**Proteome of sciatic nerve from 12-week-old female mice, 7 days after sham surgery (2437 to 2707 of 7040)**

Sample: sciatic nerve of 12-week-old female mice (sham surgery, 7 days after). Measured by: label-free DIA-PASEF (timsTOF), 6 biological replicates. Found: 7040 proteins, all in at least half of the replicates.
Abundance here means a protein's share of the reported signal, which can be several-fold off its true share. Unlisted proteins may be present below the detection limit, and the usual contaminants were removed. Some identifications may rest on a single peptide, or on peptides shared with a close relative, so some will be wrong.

Elongation factor G, mitochondrial (Gfm1): 50 ppm; Quinone oxidoreductase (Cryz): 50 ppm; Protein LSM12 (Lsm12): 50 ppm; Protein CDV3 (Cdv3): 50 ppm; Peptidyl-prolyl cis-trans isomerase FKBP5 (Fkbp5): 50 ppm; Vacuolar ATPase assembly integral membrane protein Vma21 (Vma21): 50 ppm; Alpha-mannosidase 2 (Man2a1): 50 ppm; FACT complex subunit SSRP1 (Ssrp1): 50 ppm; Ubiquitin recognition factor in ER-associated degradation protein 1 (Ufd1): 50 ppm; Structural maintenance of chromosomes protein 3 (Smc3): 50 ppm; Collagen alpha-1(XI) chain (Col11a1): 50 ppm; U6 snRNA-associated Sm-like protein LSm7 (Lsm7): 50 ppm; Myeloid-derived growth factor (Mydgf): 50 ppm; Fructose-2,6-bisphosphatase TIGAR (Tigar): 50 ppm; Proteasomal ubiquitin receptor ADRM1 (Adrm1): 50 ppm; Anthrax toxin receptor 2 (Antxr2): 50 ppm; Alpha-1,3/1,6-mannosyltransferase ALG2 (Alg2): 50 ppm; Ras-related protein Rab-33B (Rab33b): 50 ppm; Ectonucleotide pyrophosphatase/phosphodiesterase family member 1 (Enpp1): 50 ppm; 5'-nucleotidase (Nt5e): 50 ppm.
Tyrosine-protein kinase Lyn (Lyn): 50 ppm; Disco-interacting protein 2 homolog B (Dip2b): 49 ppm; Regulator of G-protein signaling 10 (Rgs10): 49 ppm; Nebl: 49 ppm; Cleavage and polyadenylation specificity factor subunit 5 (Nudt21): 49 ppm; DnaJ homolog subfamily C member 11 (Dnajc11): 49 ppm; Dihydropyrimidinase-related protein 4 (Dpysl4): 49 ppm; Mesencephalic astrocyte-derived neurotrophic factor (Manf): 49 ppm; Apoptosis-associated speck-like protein containing a CARD (Pycard): 49 ppm; Neudesin (Nenf): 49 ppm; Ica: 49 ppm; Rho guanine nucleotide exchange factor 10 (Arhgef10): 49 ppm; GTP-binding protein Di-Ras1 (Diras1): 49 ppm; Phospholemman (Fxyd1): 49 ppm; Secretory carrier-associated membrane protein 4 (Scamp4): 49 ppm; C-terminal-binding protein 2 (Ctbp2): 49 ppm; Cytochrome b-c1 complex subunit 6, mitochondrial (Uqcrh): 49 ppm; ATP-binding cassette sub-family A member 9 (Abca9): 49 ppm; Nucleolar protein 58 (Nop58): 49 ppm; Inositol 1,4,5-trisphosphate-gated calcium channel ITPR1 (Itpr1/Itpr2/Itpr3): 49 ppm.
Myosin regulatory light chain 11 (Myl11): 49 ppm; 182 kDa tankyrase-1-binding protein (Tnks1bp1): 49 ppm; Sulfhydryl oxidase 1 (Qsox1): 49 ppm; Serine/threonine-protein kinase TAO1 (Taok1): 49 ppm; Macrophage colony-stimulating factor 1 receptor (Csf1r): 49 ppm; Mitochondrial peptide methionine sulfoxide reductase (Msra): 49 ppm; 6-phosphofructo-2-kinase/fructose-2,6-bisphosphatase 4 (Pfkfb4): 49 ppm, detected in 5 of 6; Vesicle-associated membrane protein 5 (Vamp5): 49 ppm; Transmembrane 9 superfamily member 4 (Tm9sf4): 49 ppm; Sarcospan (Sspn): 49 ppm; Putative adenosylhomocysteinase 3 (Ahcyl2): 49 ppm; Complement component C1q receptor (Cd93): 49 ppm; Amine oxidase [flavin-containing] B (Maob): 49 ppm; Alcohol dehydrogenase 1 (Adh1): 48 ppm; Striatin-3 (Strn3): 48 ppm; Myelin expression factor 2 (Myef2): 48 ppm; Sacsin (Sacs): 48 ppm; Antigen peptide transporter 1 (Tap1): 48 ppm; Translation initiation factor eIF2B subunit beta (Eif2b2): 48 ppm; Plexin-B2 (Plxnb2): 48 ppm.
Pyrroline-5-carboxylate reductase 2 (Pycr2): 48 ppm; Proteasome subunit beta type-10 (Psmb10): 48 ppm; Nucleolar transcription factor 1 (Ubtf): 48 ppm; Syntaxin-binding protein 2 (Stxbp2): 48 ppm; DNA replication licensing factor MCM3 (Mcm3): 48 ppm; VPS10 domain-containing receptor SorCS2 (Sorcs2): 48 ppm; Mannose-1-phosphate guanylyltransferase regulatory subunit alpha (Gmppa): 48 ppm; Protein Dr1 (Dr1): 48 ppm; Stabilin-1 (Stab1): 48 ppm; Lipopolysaccharide-binding protein (Lbp): 48 ppm; RNA-binding protein FXR1 (Fxr1): 48 ppm; Matrix metalloproteinase-14 (Mmp14): 48 ppm; Chromatin target of PRMT1 protein (Chtop): 48 ppm; Double-strand-break repair protein rad21 homolog (Rad21): 48 ppm; Band 3 anion transport protein (Slc4a1): 48 ppm; Lysophospholipid acyltransferase 5 (Lpcat3): 48 ppm; Mitochondrial pyruvate carrier 1 (Mpc1): 48 ppm; Ubiquitin-protein ligase E3C (Ube3c): 48 ppm; SH2/SH3 adapter protein Nck1 (Nck1): 48 ppm; Dolichol-phosphate mannosyltransferase subunit 1 (Dpm1): 48 ppm.
Translocation protein SEC63 homolog (Sec63): 48 ppm; Ribosomal L1 domain-containing protein 1 (Rsl1d1): 48 ppm; EGF-containing fibulin-like extracellular matrix protein 2 (Efemp2): 48 ppm; Autophagy protein 5 (Atg5): 48 ppm; Serine/threonine-protein phosphatase CPPED1 (Cpped1): 48 ppm; N-alpha-acetyltransferase 50 (Naa50): 47 ppm; UBX domain-containing protein 6 (Ubxn6): 47 ppm; SWI/SNF-related matrix-associated actin-dependent regulator of chromatin subfamily A member 5 (Smarca5): 47 ppm; U6 snRNA-associated Sm-like protein LSm8 (Lsm8): 47 ppm; Ganglioside-induced differentiation-associated protein 1-like 1 (Gdap1l1): 47 ppm; Serine/arginine repetitive matrix protein 2 (Srrm2): 47 ppm; Endoplasmic reticulum junction formation protein lunapark (Lnpk): 47 ppm; Epsin-1 (Epn1/Epn3): 47 ppm; Tetraspanin-8 (Tspan8): 47 ppm; Rho guanine nucleotide exchange factor 17 (Arhgef17): 47 ppm; (Lyso)-N-acylphosphatidylethanolamine lipase (Abhd4): 47 ppm; Protein XRP2 (Rp2): 47 ppm; Ubiquitin-like domain-containing CTD phosphatase 1 (Ublcp1): 47 ppm; Peflin (Pef1): 47 ppm; Peptidyl-tRNA hydrolase 2, mitochondrial (Ptrh2): 47 ppm.
Phosphomannomutase 1 (Pmm1): 47 ppm; CD109 antigen (Cd109): 47 ppm; Phosphatidate cytidylyltransferase 2 (Cds2): 47 ppm; Ragulator complex protein LAMTOR3 (Lamtor3): 47 ppm; Methylmalonyl-CoA mutase, mitochondrial (Mmut): 47 ppm; Tyrosine-protein phosphatase non-receptor type 23 (Ptpn23): 47 ppm; Leucine-rich repeat-containing protein 47 (Lrrc47): 47 ppm; Polyadenylate-binding protein-interacting protein 1 (Paip1): 47 ppm; Interferon-induced protein with tetratricopeptide repeats 3 (Ifit3): 47 ppm; (3R)-3-hydroxyacyl-CoA dehydrogenase (Hsd17b8): 47 ppm; Acyl-coenzyme A thioesterase THEM5 (Them5): 47 ppm; Eukaryotic translation initiation factor 5B (Eif5b): 47 ppm; Phosphofurin acidic cluster sorting protein 2 (Pacs2): 47 ppm; Peroxidasin homolog (Pxdn): 47 ppm; Calcium uniporter protein, mitochondrial (Mcu): 47 ppm; Cyclin-Y (Ccny): 47 ppm; Immunity-related GTPase family M protein 1 (Irgm1): 47 ppm; Alanine aminotransferase 1 (Gpt): 47 ppm; Rab-like protein 6 (Rabl6): 47 ppm; SH3 domain-containing kinase-binding protein 1 (Sh3kbp1): 47 ppm.
TBC1 domain family member 10B (Tbc1d10b): 47 ppm; Protein diaphanous homolog 1 (Diaph1): 47 ppm; Ras-related protein Rab-23 (Rab23): 47 ppm; Histone-lysine N-methyltransferase SETD7 (Setd7): 47 ppm; Vasodilator-stimulated phosphoprotein (Vasp): 47 ppm; Peroxisomal acyl-coenzyme A oxidase 1 (Acox1): 47 ppm; Protein DDI1 homolog 2 (Ddi2): 47 ppm; FH1/FH2 domain-containing protein 1 (Fhod1): 47 ppm; Vacuolar-sorting protein SNF8 (Snf8): 46 ppm; PAT complex subunit CCDC47 (Ccdc47): 46 ppm; Phosphatidylinositol 5-phosphate 4-kinase type-2 beta (Pip4k2b): 46 ppm; Serine/arginine repetitive matrix protein 1 (Srrm1): 46 ppm; Neuromodulin (Gap43): 46 ppm; Secernin-3 (Scrn3): 46 ppm; Phosphopentomutase (Pgm2): 46 ppm; Far upstream element-binding protein 1 (Fubp1): 46 ppm; Multidrug resistance-associated protein 1 (Abcc1): 46 ppm; Cytochrome c oxidase subunit 3 (mt-Co3): 46 ppm, detected in 5 of 6; Alpha-ketoglutarate-dependent dioxygenase alkB homolog 3 (Alkbh3): 46 ppm; Interferon-induced 35 kDa protein homolog (Ifi35): 46 ppm.
TBC1 domain family member 17 (Tbc1d17): 46 ppm; Methionine aminopeptidase 2 (Metap2): 46 ppm; Serine hydrolase-like protein (Serhl): 46 ppm; OTU domain-containing protein 7B (Otud7b): 46 ppm; Transmembrane protein 33 (Tmem33): 46 ppm; Regulation of nuclear pre-mRNA domain-containing protein 1B (Rprd1b): 46 ppm; Nesprin-1 (Syne1): 46 ppm; WASH complex subunit 4 (Washc4): 46 ppm; COMM domain-containing protein 3 (Commd3): 46 ppm; Trans-1,2-dihydrobenzene-1,2-diol dehydrogenase (Dhdh): 46 ppm; Golgi phosphoprotein 3 (Golph3): 46 ppm; Histone deacetylase complex subunit SAP18 (Sap18): 46 ppm; Prefoldin subunit 2 (Pfdn2): 46 ppm; NHP2-like protein 1 (Snu13): 46 ppm; Phosphatidylserine lipase ABHD16A (Abhd16a): 46 ppm; Pyrroline-5-carboxylate reductase 3 (Pycr3): 46 ppm; Golgin subfamily A member 7 (Golga7): 46 ppm; Methionine--tRNA ligase, cytoplasmic (Mars1): 46 ppm; Nuclear receptor coactivator 7 (Ncoa7): 45 ppm; Adenosine 5'-monophosphoramidase HINT2 (Hint2): 45 ppm.
Ras-related protein Rab-12 (Rab12): 45 ppm; H-2 class I histocompatibility antigen, Q8 alpha chain (H2-Q8/H2-Q9): 45 ppm; Rab GTPase-binding effector protein 1 (Rabep1): 45 ppm; Pleckstrin homology-like domain family A member 3 (Phlda3): 45 ppm; Properdin (Cfp): 45 ppm; Myeloid differentiation primary response protein MyD88 (Myd88): 45 ppm; Mitochondrial import inner membrane translocase subunit TIM44 (Timm44): 45 ppm; Phosphoinositide 3-kinase regulatory subunit 4 (Pik3r4): 45 ppm; NLR family member X1 (Nlrx1): 45 ppm; Dual specificity mitogen-activated protein kinase kinase 3 (Map2k3/Map2k6): 45 ppm; CCHC-type zinc finger nucleic acid binding protein (Cnbp): 45 ppm; Dipeptidyl peptidase 2 (Dpp7): 45 ppm; Tyrosine-protein kinase Blk (Blk/Cdk20/Cilk1/…): 45 ppm, detected in 5 of 6; Ras-related GTP-binding protein C (Rragc/Rragd): 45 ppm; Serine protease HTRA2, mitochondrial (Htra2): 45 ppm; Metaxin-2 (Mtx2): 45 ppm; Golgi resident protein GCP60 (Acbd3): 45 ppm; Collagen triple helix repeat-containing protein 1 (Cthrc1): 45 ppm, detected in 5 of 6; Bifunctional 3'-phosphoadenosine 5'-phosphosulfate synthase 1 (Papss1): 45 ppm; Phosphoribosylformylglycinamidine synthase (Pfas): 45 ppm.
Histone deacetylase 1 (Hdac1/Hdac2): 45 ppm; Coatomer subunit gamma-2 (Copg2): 45 ppm; Glutamine amidotransferase-like class 1 domain-containing protein 1 (Gatd1): 45 ppm; H2-K1: 45 ppm; Mitogen-activated protein kinase 9 (Mapk9): 45 ppm; Intermembrane lipid transfer protein VPS13C (Vps13c): 45 ppm; Protein FAM98B (Fam98b): 45 ppm; Ribosomal protein eL22-like 1 (Rpl22l1): 44 ppm; Charged multivesicular body protein 2b (Chmp2b): 44 ppm; Ras-related protein Rab-7L1 (Rab29/Rab32/Rab38): 44 ppm; Ras GTPase-activating protein-binding protein 2 (G3bp2): 44 ppm; Phosphoserine phosphatase (Psph): 44 ppm; COMM domain-containing protein 1 (Commd1): 44 ppm; YTH domain-containing family protein 1 (Ythdf1/Ythdf2/Ythdf3): 44 ppm; Agrin (Agrn): 44 ppm; Exocyst complex component 3 (Exoc3): 44 ppm; Unconventional myosin-VI (Myo6): 44 ppm; Bifunctional 3'-phosphoadenosine 5'-phosphosulfate synthase 2 (Papss2): 44 ppm; Cytochrome P450 20A1 (Cyp20a1): 44 ppm; Mth938 domain-containing protein (Aamdc): 44 ppm.
Major facilitator superfamily domain-containing protein 10 (Mfsd10): 44 ppm; Ubiquitin-fold modifier 1 (Ufm1): 44 ppm; Protein FAM98A (Fam98a): 44 ppm; Gamma-aminobutyric acid receptor-associated protein-like 1 (Gabarapl1): 44 ppm, detected in 5 of 6; Thioredoxin, mitochondrial (Txn2): 44 ppm, detected in 5 of 6; Coagulation factor X (F10): 44 ppm; Neuronal calcium sensor 1 (Ncs1): 44 ppm; Programmed cell death protein 4 (Pdcd4): 44 ppm; Serrate RNA effector molecule homolog (Srrt): 44 ppm; Angiotensinogen (Agt): 44 ppm; Rab5 GDP/GTP exchange factor (Rabgef1): 44 ppm, detected in 5 of 6; Thymidylate kinase (Dtymk): 44 ppm; Vesicle transport protein SEC20 (Bnip1): 44 ppm; DNA topoisomerase 2-beta (Top2b): 44 ppm; Dolichyl-phosphate beta-glucosyltransferase (Alg5): 44 ppm; 7-dehydrocholesterol reductase (Dhcr7): 44 ppm; BAG family molecular chaperone regulator 1 (Bag1): 44 ppm; Luc7-like protein 3 (Luc7l3): 44 ppm; Dual specificity mitogen-activated protein kinase kinase 2 (Map2k2): 44 ppm; Single-stranded DNA-binding protein, mitochondrial (Ssbp1): 44 ppm.
Cytochrome b-c1 complex subunit 7 (Uqcrb): 43 ppm; Inverted formin-2 (Inf2): 43 ppm; Migration and invasion enhancer 1 (Mien1): 43 ppm; Tumor necrosis factor receptor superfamily member 16 (Ngfr): 43 ppm; 1-phosphatidylinositol 4,5-bisphosphate phosphodiesterase beta-1 (Plcb1): 43 ppm; Cytochrome b-245 light chain (Cyba): 43 ppm, detected in 5 of 6; Calca: 43 ppm; BRI3-binding protein (Bri3bp): 43 ppm; Alpha-(1,6)-fucosyltransferase (Fut8): 43 ppm; Vacuolar protein sorting-associated protein VTA1 homolog (Vta1): 43 ppm; ERI1 exoribonuclease 3 (Eri3): 43 ppm; Protein PBDC1 (Pbdc1): 43 ppm; Carnitine O-acetyltransferase (Crat): 43 ppm; COMM domain-containing protein 7 (Commd7): 43 ppm; Pituitary tumor-transforming gene 1 protein-interacting protein (Pttg1ip): 43 ppm; Ubiquitin carboxyl-terminal hydrolase 15 (Usp15): 43 ppm; Polyunsaturated fatty acid lipoxygenase ALOX15 (Alox15): 43 ppm; Dolichol-phosphate mannosyltransferase subunit 3 (Dpm3): 43 ppm, detected in 5 of 6; Platelet factor 4 (Pf4): 43 ppm; FK506-binding protein 15 (Fkbp15): 43 ppm.
Kinesin-like protein KIF14 (Kif14/Stard9): 43 ppm, detected in 4 of 6; La-related protein 7 (Larp7): 43 ppm; Guanine nucleotide-exchange factor SEC12 (Preb): 43 ppm; C4b-binding protein (C4bpa): 43 ppm; Nucleolar RNA helicase 2 (Ddx21): 43 ppm; Low affinity immunoglobulin gamma Fc region receptor II (Fcgr2): 43 ppm; Leukemia inhibitory factor receptor (Lifr): 43 ppm; Stromal interaction molecule 1 (Stim1): 43 ppm; Small COPII coat GTPase SAR1B (Sar1b): 43 ppm, detected in 5 of 6; E3 ubiquitin-protein ligase ARIH1 (Arih1): 43 ppm; Mannose-binding protein C (Mbl2): 43 ppm; L-2-hydroxyglutarate dehydrogenase, mitochondrial (L2hgdh): 43 ppm; Cytochrome b-245 chaperone 1 (Cybc1): 43 ppm; T-complex protein 11-like protein 1 (Tcp11l1): 43 ppm; Mitochondrial import inner membrane translocase subunit Tim23 (Timm23): 43 ppm, detected in 5 of 6; H-2 class II histocompatibility antigen gamma chain (Cd74): 43 ppm; Pre-rRNA-processing protein TSR2 homolog (Tsr2): 43 ppm; C-reactive protein (Crp): 43 ppm; DNA replication licensing factor MCM7 (Mcm7): 43 ppm; Pleckstrin homology-like domain family B member 1 (Phldb1): 43 ppm.
Progranulin (Grn): 43 ppm; SAM and SH3 domain-containing protein 1 (Sash1): 42 ppm, detected in 5 of 6; Glutathione S-transferase Mu 4 (Gstm4): 42 ppm; Glucosamine 6-phosphate N-acetyltransferase (Gnpnat1): 42 ppm; Bcl-2-associated transcription factor 1 (Bclaf1): 42 ppm; Xaa-Pro aminopeptidase 3 (Xpnpep3): 42 ppm, detected in 5 of 6; Mrps36: 42 ppm, detected in 5 of 6; Cytochrome c oxidase subunit 1 (Mtco1): 42 ppm, detected in 5 of 6; Receptor-type tyrosine-protein phosphatase F (Ptprf): 42 ppm; Gasdermin-D (Gsdmd): 42 ppm; E3 ubiquitin-protein ligase CHIP (Stub1): 42 ppm.